Arhgdia (Rho GDP-dissociation inhibitor 1) in Rattus norvegicus

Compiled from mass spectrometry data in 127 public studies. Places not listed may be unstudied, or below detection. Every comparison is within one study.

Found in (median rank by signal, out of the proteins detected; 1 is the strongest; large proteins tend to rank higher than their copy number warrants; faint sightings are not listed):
cultured neuronal cells	no. 23 of 6300 (1 study)
NR8383 cells	no. 25 of 3700 (2 studies, 24 to 26)
PC12 cells	no. 28 of 3600 (3 studies, 27 to 80)
NR8383 macrophages	no. 17 of 1300 (1 study)
trigeminal ganglion	no. 62 of 4800 (1 study)
thymus	no. 69 of 3800 (1 study)
spinal cord	no. 100 of 5500 (4 studies, 70 to 360)
bone marrow mesenchymal stromal cells	no. 130 of 7300 (1 study)
cerebral cortex	no. 98 of 3900 (1 study)
INS-1 cells	no. 110 of 5000 (1 study)
cardiac fibroblasts	no. 94 of 2800 (1 study)
spleen	no. 92 of 2600 (1 study)
lung	no. 130 of 5100 (3 studies, 24 to 150)
C6 cells	no. 64 of 1100 (2 studies, 54 to 73)
INS-1E cells	no. 160 of 6300 (2 studies, 100 to 220)
medial amygdala	no. 150 of 4500 (1 study)
astrocytes	no. 110 of 2200 (2 studies, 98 to 120)
INS-1 832/13 cells	no. 140 of 3200 (1 study)
oligodendrocyte precursor cells	no. 160 of 3400 (1 study)
heart primordium	no. 250 of 7200 (1 study)
RCS cells	no. 180 of 3400 (1 study)
cardiomyocytes	no. 190 of 3500 (4 studies, 160 to 290)
cortical neurons	no. 190 of 3300 (2 studies, 140 to 240)
colon	no. 140 of 1800 (1 study)
brain	no. 200 of 3200 (9 studies, middle half 120 to 240)
hippocampus	no. 220 of 4000 (11 studies, middle half 190 to 300)
nucleus accumbens	no. 270 of 5900 (2 studies, 240 to 310)
glomerulus	no. 290 of 6200 (1 study)
primitive heart tube	no. 310 of 7100 (1 study)
cochlea	no. 170 of 2000 (1 study)
prostate	no. 240 of 3900 (1 study)
left atrium	no. 300 of 5600 (1 study)
ovary	no. 210 of 2400 (1 study)
bronchoalveolar lavage fluid	no. 92 of 470 (1 study)
cerebellar white matter	no. 300 of 4900 (1 study)
neocortex	no. 250 of 3300 (1 study)
right atrium	no. 340 of 5700 (1 study)
heart ventricle	no. 210 of 2100 (1 study)
retina	no. 120 of 690 (1 study)
submandibular gland	no. 310 of 4700 (1 study)
left ventricle	no. 370 of 5400 (1 study)
Sertoli cells	no. 330 of 4400 (1 study)
kidney tubules	no. 400 of 5900 (1 study)
medial prefrontal cortex	no. 360 of 4500 (1 study)
kidney	no. 380 of 4000 (6 studies, 230 to 510)
spinal dorsal horn	no. 250 of 1700 (1 study)
right ventricle	no. 340 of 3200 (2 studies, 310 to 370)
visual cortex	no. 270 of 1900 (1 study)
skin	no. 180 of 780 (1 study)
muscle	no. 250 of 1400 (1 study)
cardiomyocyte-neuron co-culture	no. 330 of 2500 (1 study)
testis	no. 370 of 3000 (4 studies, 190 to 460)
frontal cortex	no. 510 of 5800 (2 studies, 310 to 720)
skeletal muscle	no. 350 of 2600 (2 studies, 280 to 420)
cerebellum molecular layer	no. 530 of 5100 (1 study)
liver microtissues	no. 240 of 880 (1 study)
heart left ventricle	no. 480 of 3000 (6 studies, 75 to 920)
neurointermediate lobe of pituitary	no. 760 of 7400 (2 studies, 750 to 770)
atrial cardiomyocytes	no. 590 of 4400 (1 study)
primary hepatocytes	no. 430 of 2200 (1 study)
liver	no. 520 of 3000 (14 studies, middle half 340 to 560)
ependymal cells	no. 320 of 1100 (1 study)
urine	no. 440 of 1900 (1 study)
gastrocnemius muscle	no. 220 of 400 (1 study)
heart	no. 570 of 2100 (14 studies, middle half 380 to 710)
plantaris muscle	no. 420 of 1100 (1 study)
periodontal ligament	no. 330 of 600 (1 study)
lateral septum	no. 960 of 3800 (1 study)
spermatids	no. 1100 of 4200 (1 study)
spermatocytes	no. 1200 of 4300 (1 study)
biotube graft	no. 770 of 1600 (1 study)
R28 cells	no. 2000 of 4200 (1 study)

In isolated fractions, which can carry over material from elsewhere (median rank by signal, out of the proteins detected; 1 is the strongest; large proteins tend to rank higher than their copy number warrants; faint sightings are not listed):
cultured neuronal cells, culture medium	no. 23 of 2900 (1 study)
INS-1E cells, cytoplasm	no. 47 of 6800 (1 study)
PC12 cells, culture medium	no. 41 of 1600 (2 studies, 36 to 46)
NR8383 cells, culture medium	no. 31 of 450 (1 study)
NR8383 macrophages, culture medium	no. 35 of 540 (1 study)
C6 cells, culture medium	no. 65 of 630 (1 study)
hippocampus, synaptoneurosomes	no. 170 of 3800 (1 study)
outer renal cortex, depleted of abundant proteins	no. 130 of 1500 (1 study)
precision-cut lung slices, culture medium	no. 53 of 220 (1 study)
prefrontal cortex, non-synaptic mitochondria	no. 110 of 960 (1 study)
juxtamedullary renal cortex, depleted of abundant proteins	no. 140 of 1500 (1 study)
striatum, membranes	no. 190 of 2400 (1 study)
prefrontal cortex, cytosol	no. 140 of 1200 (2 studies)
neonatal ventricular myocytes, culture medium	no. 100 of 620 (1 study)
prefrontal cortex, synaptosol	no. 130 of 850 (1 study)
prefrontal cortex, synaptosomes	no. 330 of 1800 (1 study)
cultured neurons, membranes	no. 430 of 2300 (1 study)
hippocampus, synaptosomes	no. 430 of 2100 (1 study)
frontal cortex, synaptosomes	no. 1000 of 6700 (1 study)
liver, microsomes	no. 1100 of 5400 (1 study)
L6 myoblasts, membranes	no. 1300 of 6200 (1 study)

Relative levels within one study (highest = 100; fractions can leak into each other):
spleen 100, lung 77, brain 69, kidney 46, down to testis 26
lung 100, kidney 70, skeletal muscle 60, testis 38
brain 100, kidney 64, testis 52, liver 47
fractions of INS-1E cells: cytoplasm 100, whole 28, nucleus 1, membranes 1

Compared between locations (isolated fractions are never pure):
Rattus norvegicus; brain vs liver: 2-fold higher (n=3)
femoral bone tissue of rats; defect callus with scaffold vs contralateral bone, diabetic rats, 21 days: 1.4-fold higher (n=4)
Rattus norvegicus INS-1E cells; cytoplasm vs total lysate: 2.7-fold higher (n=3)
Rattus norvegicus INS-1E cells; membrane fraction vs total lysate: 70-fold lower (n=3)
Rattus norvegicus INS-1E cells; nucleus vs total lysate: 41-fold lower (n=3)
Rattus norvegicus; liver vs brain: 2.3-fold lower (n=8, technical repeats)
Rattus norvegicus; testis vs kidney: 1.8-fold lower (n=4)

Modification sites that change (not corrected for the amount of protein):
S34 phosphorylation (Q5XI73): differentiated rat L6 myotubes; aripiprazole vs untreated: 1.9-fold higher (n=4)
S34 phosphorylation (Q5XI73): differentiated rat L6 myotubes; thapsigargin vs untreated: 12-fold higher (n=4)
S34 phosphorylation (Q5XI73): differentiated rat L6 myotubes; hyperosmotic stress vs untreated: 4.2-fold higher (n=3)